Saccharomyces cerevisiae RPL43B – Large ribosomal subunit protein eL43B

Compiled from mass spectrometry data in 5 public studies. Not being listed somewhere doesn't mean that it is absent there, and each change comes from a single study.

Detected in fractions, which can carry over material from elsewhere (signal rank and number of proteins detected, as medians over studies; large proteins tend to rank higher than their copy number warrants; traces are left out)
cultured cells, ribosomes: rank 27 of 1900 (1 study)
cultured cells, mitochondria: rank 340 of 3300 (2 studies, 250 to 420)
cultured cells, nucleus: rank 740 of 3400 (1 study)

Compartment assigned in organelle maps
ribosome: yeast cells

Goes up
Saccharomyces cerevisiae chemostat cultures at dilution rate 0.2 per hour | nitrogen limitation (C/N 50) vs carbon limitation | 2.4-fold (n=2)